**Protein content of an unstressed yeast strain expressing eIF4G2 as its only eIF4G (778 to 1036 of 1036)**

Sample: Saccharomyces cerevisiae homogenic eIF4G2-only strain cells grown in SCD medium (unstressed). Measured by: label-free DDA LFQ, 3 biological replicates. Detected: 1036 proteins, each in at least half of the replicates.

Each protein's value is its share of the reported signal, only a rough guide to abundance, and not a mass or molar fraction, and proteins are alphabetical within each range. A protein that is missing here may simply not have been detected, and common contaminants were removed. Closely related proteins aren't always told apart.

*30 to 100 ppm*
- ACO2 – Homocitrate dehydratase, mitochondrial [P39533]
- ADE8 – Phosphoribosylglycinamide formyltransferase [P04161]
- ALG9 – Alpha-1,2-mannosyltransferase ALG9 [P53868]
- APE4 – Aspartyl aminopeptidase 4 [P38821]
- ARG5,6 – Protein ARG5,6, mitochondrial [Q01217]
- ARG7 – Arginine biosynthesis bifunctional protein ArgJ, mitochondrial [Q04728]
- ARI1 – NADPH-dependent aldehyde reductase ARI1 [P53111]
- ATG27 – Autophagy-related protein 27 [P46989]
- ATP15 – ATP synthase subunit epsilon, mitochondrial [P21306]
- BBC1 – Myosin tail region-interacting protein MTI1 [P47068]
- BCP1 – Protein BCP1 [Q06338]
- BNA1 – 3-hydroxyanthranilate 3,4-dioxygenase [P47096]
- BNA3 – Probable kynurenine--oxoglutarate transaminase BNA3 [P47039]
- BNA5 – Kynureninase [Q05979]
- CAF16 – CCR4-associated factor 16 [P43569]
- CAP1 – F-actin-capping protein subunit alpha [P28495]
- CDC11 – Cell division control protein 11 [P32458]
- CDC37 – Hsp90 co-chaperone Cdc37 [P06101]
- CDC73 – Cell division control protein 73 [Q06697]
- CHO2 – Phosphatidylethanolamine N-methyltransferase [P05374]
- CKA2 – Casein kinase II subunit alpha' [P19454]
- CMK2 – Calcium/calmodulin-dependent protein kinase II [P22517]
- CPR5 – Peptidyl-prolyl cis-trans isomerase D [P35176]
- CSE1 – Importin alpha re-exporter [P33307]
- CSR1 – Phosphatidylinositol transfer protein CSR1 [Q06705]
- CTR9 – RNA polymerase-associated protein CTR9 [P89105]
- CUB1 – Cu(2+) suppressing and bleomycin sensitive protein 1 [Q08977]
- DID2 – Vacuolar protein-sorting-associated protein 46 [P69771]
- DNM1 – Dynamin-related protein DNM1 [P54861]
- DOT5 – Peroxiredoxin DOT5 [P40553]
- DST1 – Transcription elongation factor S-II [P07273]
- ECM29 – Proteasome component ECM29 [P38737]
- EDC3 – Enhancer of mRNA-decapping protein 3 [P39998]
- EDE1 – EH domain-containing and endocytosis protein 1 [P34216]
- EMC2 – ER membrane protein complex subunit 2 [P47133]
- EMC4 – ER membrane protein complex subunit 4 [P53073]
- EMG1 – Ribosomal RNA small subunit methyltransferase NEP1 [Q06287]
- EMP47 – Protein EMP47 [P43555]
- EMW1 – Essential for maintenance of the cell wall protein 1 [P42842]
- ERB1 – Ribosome biogenesis protein ERB1 [Q04660]
- ERG3 – Delta(7)-sterol 5(6)-desaturase ERG3 [P32353]
- ERV46 – ER-derived vesicles protein ERV46 [P39727]
- ESS1 – Peptidyl-prolyl cis-trans isomerase ESS1 [P22696]
- FAT1 – Very long-chain fatty acid transport protein [P38225]
- FCY1 – Cytosine deaminase [Q12178]
- FMP41 – Oxaloacetate tautomerase FMP41, mitochondrial [P53889]
- FOL2 – GTP cyclohydrolase 1 [P51601]
- FPR2 – Peptidyl-prolyl cis-trans isomerase FPR2 [P32472]
- GAD1 – Glutamate decarboxylase [Q04792]
- GAS5 – 1,3-beta-glucanosyltransferase GAS5 [Q08193]
- GBP2 – Serine/arginine (SR)-type shuttling mRNA binding protein GBP2 [P25555]
- GCD6 – Translation initiation factor eIF2B subunit epsilon [P32501]
- GCS1 – ADP-ribosylation factor GTPase-activating protein GCS1 [P35197]
- GDA1 – Guanosine-diphosphatase [P32621]
- GET2 – Golgi to ER traffic protein 2 [P40056]
- GGC1 – Mitochondrial GTP/GDP carrier protein 1 [P38988]
- GLO2 – Hydroxyacylglutathione hydrolase, cytoplasmic isozyme [Q05584]
- GNP1 – High-affinity glutamine permease [P48813]
- GOS1 – Golgi SNAP receptor complex member 1 [P38736]
- GSH2 – Glutathione synthetase GSH2 [Q08220]
- GSY2 – Glycogen [starch] synthase isoform 2 [P27472]
- GTT1 – Glutathione S-transferase 1 [P40582]
- HCR1 – Eukaryotic translation initiation factor 3 subunit J [Q05775]
- HEM1 – 5-aminolevulinate synthase, mitochondrial [P09950]
- HGH1 – Protein HGH1 [P48362]
- HIS5 – Histidinol-phosphate aminotransferase [P07172]
- HOC1 – Putative glycosyltransferase HOC1 [P47124]
- HPM1 – Histidine protein methyltransferase 1 [P40481]
- HPT1 – Hypoxanthine-guanine phosphoribosyltransferase [Q04178]
- HRP1 – Nuclear polyadenylated RNA-binding protein 4 [Q99383]
- HSP31 – Glutathione-independent glyoxalase HSP31 [Q04432]
- HSP78 – Heat shock protein 78, mitochondrial [P33416]
- IFA38 – Very-long-chain 3-oxoacyl-CoA reductase [P38286]
- IKI3 – Elongator complex protein 1 [Q06706]
- IMD2 – Inosine-5'-monophosphate dehydrogenase 2 [P38697]
- IMP4 – U3 small nucleolar ribonucleoprotein protein IMP4 [P53941]
- INP53 – Polyphosphatidylinositol phosphatase INP53 [Q12271]
- KGD1 – 2-oxoglutarate dehydrogenase, mitochondrial [P20967]
- LAC1 – Ceramide synthase LAC1 [P28496]
- LAP2 – Leucine aminopeptidase 2 [Q10740]
- LCB2 – Serine palmitoyltransferase 2 [P40970]
- LSG1 – Large subunit GTPase 1 [P53145]
- LSM12 – Protein LSM12 [P38828]
- LSM4 – LSM complex subunit LSM4 [P40070]
- LSM7 – LSM complex subunit LSM7 [P53905]
- LYS4 – Homoaconitase, mitochondrial [P49367]
- MAK5 – ATP-dependent RNA helicase MAK5 [P38112]
- MAP2 – Methionine aminopeptidase 2 [P38174]
- MCA1 – Metacaspase-1 [Q08601]
- MCM5 – Minichromosome maintenance protein 5 [P29496]
- MDH2 – Malate dehydrogenase, cytoplasmic [P22133]
- MDM20 – N-terminal acetyltransferase B complex subunit MDM20 [Q12387]
- MEX67 – mRNA export factor MEX67 [Q99257]
- MIC60 – MICOS complex subunit MIC60 [P36112]
- MKT1 – Post-transcriptional regulator MKT1 [P40850]
- MNN11 – Probable alpha-1,6-mannosyltransferase MNN11 [P46985]
- MNN5 – Alpha-1,2-mannosyltransferase MNN5 [P46982]
- MRN1 – RNA-binding protein MRN1 [Q08925]
- MRS6 – Rab proteins geranylgeranyltransferase component A [P32864]
- MSH2 – DNA mismatch repair protein MSH2 [P25847]
- MYO2 – Myosin-2 [P19524]
- NCE102 – Non-classical export protein 2 [Q12207]
- NDC1 – Nucleoporin NDC1 [P32500]
- NHP6A – Non-histone chromosomal protein 6A [P11632]
- NIC96 – Nucleoporin NIC96 [P34077]
- NIT3 – Omega-amidase NIT3 [P49954]
- NMA111 – Pro-apoptotic serine protease NMA111 [P53920]
- NMT1 – Glycylpeptide N-tetradecanoyltransferase [P14743]
- NOC2 – Nucleolar complex protein 2 [P39744]
- NOP12 – Nucleolar protein 12 [Q08208]
- NOP4 – Nucleolar protein 4 [P37838]
- NOP6 – Nucleolar protein 6 [Q07623]
- NOP9 – Nucleolar protein 9 [P47077]
- NPA3 – GPN-loop GTPase 1 [P47122]
- NPL4 – Nuclear protein localization protein 4 [P33755]
- NSP1 – Nucleoporin NSP1 [P14907]
- NTH1 – Cytosolic neutral trehalase [P32356]
- NUP133 – Nucleoporin NUP133 [P36161]
- NUP2 – Nucleoporin NUP2 [P32499]
- NUP60 – Nucleoporin NUP60 [P39705]
- ODC2 – Mitochondrial 2-oxodicarboxylate carrier 2 [Q99297]
- OSH7 – Oxysterol-binding protein homolog 7 [P38755]
- OST3 – Dolichyl-diphosphooligosaccharide--protein glycosyltransferase subunit 3 [P48439]
- PAC10 – Prefoldin subunit 3 [P48363]
- PAP1 – Poly(A) polymerase [P29468]
- PCM1 – Phosphoacetylglucosamine mutase [P38628]
- PDR16 – Phosphatidylinositol transfer protein PDR16 [P53860]
- PDX3 – Pyridoxamine 5'-phosphate oxidase [P38075]
- PEX11 – Peroxisomal membrane protein PMP27 [Q12462]
- PHB2 – Prohibitin-2 [P50085]
- PHO3 – Constitutive acid phosphatase [P24031]
- PIM1 – Lon protease homolog, mitochondrial [P36775]
- PMR1 – Calcium-transporting ATPase 1 [P13586]
- PMT4 – Dolichyl-phosphate-mannose--protein mannosyltransferase 4 [P46971]
- POM33 – Pore membrane protein of 33 kDa [Q12164]
- PPT1 – Serine/threonine-protein phosphatase T [P53043]
- PRD1 – Saccharolysin [P25375]
- PRE4 – Proteasome subunit beta type-7 [P30657]
- PRS4 – Ribose-phosphate pyrophosphokinase 4 [P38063]
- PTC3 – Protein phosphatase 2C homolog 3 [P34221]
- PUS1 – tRNA pseudouridine synthase 1 [Q12211]
- PUS7 – Multisubstrate pseudouridine synthase 7 [Q08647]
- RBD2 – Rhomboid-type serine protease 2 [Q12270]
- RBK1 – Ribokinase [P25332]
- RCL1 – rRNA processing protein RCL1 [Q08096]
- REP1 – Partitioning protein REP1 [P03871]
- RER1 – Protein RER1 [P25560]
- RET3 – Coatomer subunit zeta [P53600]
- RFC3 – Replication factor C subunit 3 [P38629]
- RHO3 – GTP-binding protein RHO3 [Q00245]
- ROK1 – ATP-dependent RNA helicase ROK1 [P45818]
- RPN13 – 26S proteasome regulatory subunit RPN13 [O13563]
- RRP1 – Ribosomal RNA-processing protein 1 [P35178]
- RRP12 – Ribosomal RNA-processing protein 12 [Q12754]
- RRP43 – Exosome complex component RRP43 [P25359]
- RSC9 – Chromatin structure-remodeling complex subunit RSC9 [Q03124]
- RSM23 – Small ribosomal subunit protein mS29 [Q01163]
- RTG2 – Retrograde regulation protein 2 [P32608]
- RVS161 – Reduced viability upon starvation protein 161 [P25343]
- SCH9 – Serine/threonine-protein kinase SCH9 [P11792]
- SDO1 – Ribosome maturation protein SDO1 [Q07953]
- SDS22 – Protein phosphatase 1 regulatory subunit SDS22 [P36047]
- SEC11 – Signal peptidase complex catalytic subunit SEC11 [P15367]
- SEC17 – Alpha-soluble NSF attachment protein [P32602]
- SEC63 – Protein translocation protein SEC63 [P14906]
- SFB3 – SED5-binding protein 3 [P38810]
- SKP1 – Suppressor of kinetochore protein 1 [P52286]
- SLA2 – Protein SLA2 [P33338]
- SLY1 – Protein SLY1 [P22213]
- SNF4 – 5'-AMP-activated protein kinase subunit gamma [P12904]
- SOD2 – Superoxide dismutase [Mn], mitochondrial [P00447]
- SOL2/SOL1 – 6-phosphogluconolactonase-like protein 2 [P37262]
- SRP14 – Signal recognition particle subunit SRP14 [P38985]
- SRP21 – Signal recognition particle subunit SRP21 [P32342]
- SSA4 – Heat shock protein SSA4 [P22202]
- SVP26 – Protein SVP26 [P38869]
- SYP1 – Suppressor of yeast profilin deletion [P25623]
- TAF14 – Transcription initiation factor TFIID subunit 14 [P35189]
- TIM23 – Mitochondrial import inner membrane translocase subunit TIM23 [P32897]
- TMA108 – Protein TMA108 [P40462]
- TMA16 – Translation machinery-associated protein 16 [Q08687]
- TPA1 – Prolyl 3,4-dihydroxylase TPA1 [P40032]
- TPM1 – Tropomyosin-1 [P17536]
- TPS2 – Trehalose-phosphatase [P31688]
- TPS3 – Trehalose synthase complex regulatory subunit TPS3 [P38426]
- TRM1 – tRNA (guanine(26)-N(2))-dimethyltransferase, mitochondrial [P15565]
- TRM82 – tRNA (guanine-N(7)-)-methyltransferase non-catalytic subunit TRM82 [Q03774]
- TRP4 – Anthranilate phosphoribosyltransferase [P07285]
- TRS31 – Trafficking protein particle complex subunit 31 [Q03337]
- TRX3 – Thioredoxin-3, mitochondrial [P25372]
- UBC1 – Ubiquitin-conjugating enzyme E2 1 [P21734]
- UTH1 – Probable secreted beta-glucosidase UTH1 [P36135]
- UTP10 – U3 small nucleolar RNA-associated protein 10 [P42945]
- UTP13 – U3 small nucleolar RNA-associated protein 13 [Q05946]
- UTP22 – U3 small nucleolar RNA-associated protein 22 [P53254]
- UTP4 – U3 small nucleolar RNA-associated protein 4 [Q06679]
- UTP5 – U3 small nucleolar RNA-associated protein 5 [Q04177]
- UTP6 – U3 small nucleolar RNA-associated protein 6 [Q02354]
- UTP8 – U3 small nucleolar RNA-associated protein 8 [P53276]
- UTR2 – Congo red hypersensitive protein 2 [P32623]
- UTR4 – Enolase-phosphatase E1 [P32626]
- VIP1 – Inositol hexakisphosphate and diphosphoinositol-pentakisphosphate kinase [Q06685]
- VMA3 – V-type proton ATPase subunit c [P25515]
- VPS21 – Vacuolar protein sorting-associated protein 21 [P36017]
- WBP1 – Dolichyl-diphosphooligosaccharide--protein glycosyltransferase subunit WBP1 [P33767]
- WWM1 – WW domain-containing protein WWM1 [P43582]
- YBT1 – ATP-dependent bile acid permease [P32386]
- YCR051W – Ankyrin repeat-containing protein YCR051W [P25631]
- YCR090C – UPF0587 protein YCR090C [P25654]
- YDR476C – Uncharacterized protein YDR476C [Q03362]
- YGR210C – Uncharacterized GTP-binding protein YGR210C [P42942]
- YJL055W – LOG family protein YJL055W [P47044]
- YKL033W-A – Probable pseudouridine-5'-phosphatase YKL033W-A [Q86ZR7]
- YLR257W – Uncharacterized protein YLR257W [Q06146]
- YML131W – Uncharacterized membrane protein YML131W [Q03102]
- YMR178W – Uncharacterized protein YMR178W [Q03219]
- YOL098C – Uncharacterized protein YOL098C [Q12496]
- YOR283W – Broad-specificity phosphatase YOR283W [Q12040]
- YRB2 – Ran-specific GTPase-activating protein 2 [P40517]
- YTM1 – Ribosome biogenesis protein YTM1 [Q12024]

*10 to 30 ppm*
- ALG12 – Dol-P-Man:Man(7)GlcNAc(2)-PP-Dol alpha-1,6-mannosyltransferase [P53730]
- APL4 – AP-1 complex subunit gamma-1 [Q12028]
- APL6 – AP-3 complex subunit beta [P46682]
- CKS1 – Cyclin-dependent kinases regulatory subunit [P20486]
- DBP10 – ATP-dependent RNA helicase DBP10 [Q12389]
- ENT3 – Epsin-3 [P47160]
- ERG12 – Mevalonate kinase [P07277]
- GPH1 – Glycogen phosphorylase [P06738]
- GRH1 – GRASP65 homolog protein 1 [Q04410]
- IST2 – Increased sodium tolerance protein 2 [P38250]
- KRE6 – Beta-glucan synthesis-associated protein KRE6 [P32486]
- LEU9 – 2-isopropylmalate synthase 2, mitochondrial [Q12166]
- LOC1 – 60S ribosomal subunit assembly/export protein LOC1 [P43586]
- MAK21 – Ribosome biogenesis protein MAK21 [Q12176]
- MAS2 – Mitochondrial-processing peptidase subunit alpha [P11914]
- MCY1 – Putative mitochondrial cysteine synthase [P53206]
- MDM38 – Mitochondrial distribution and morphology protein 38 [Q08179]
- MPP10 – U3 small nucleolar RNA-associated protein MPP10 [P47083]
- NAS6 – Probable 26S proteasome regulatory subunit p28 [P50086]
- NUP159 – Nucleoporin NUP159 [P40477]
- PBI2 – Protease B inhibitor 2 [P0CT04]
- PBP1 – PAB1-binding protein 1 [P53297]
- PBP4 – Protein PBP4 [Q07362]
- PRS2 – Ribose-phosphate pyrophosphokinase 2 [P38620]
- PUS4 – tRNA pseudouridine synthase 4 [P48567]
- RAP1 – DNA-binding protein RAP1 [P11938]
- RTT10 – tRNA (34-2'-O)-methyltransferase regulator RTT10 [Q08924]
- SFT2 – Protein transport protein SFT2 [P38166]
- SHS1 – Seventh homolog of septin 1 [Q07657]
- SNF1 – Carbon catabolite-derepressing protein kinase [P06782]
- SNQ2/PDR18 – Protein SNQ2 [P32568]
- SPC1 – Signal peptidase complex subunit 1 [P46965]
- UFD2 – E4 ubiquitin-protein ligase UFD2 [P54860]
- UGA1 – 4-aminobutyrate aminotransferase [P17649]
- URB1 – Nucleolar pre-ribosomal-associated protein 1 [P34241]
- VPS13 – Intermembrane lipid transfer protein VPS13 [Q07878]
- YBL055C – Deoxyribonuclease Tat-D [P34220]
- YGL082W – Uncharacterized protein YGL082W [P53155]
- YPK1 – Serine/threonine-protein kinase YPK1 [P12688]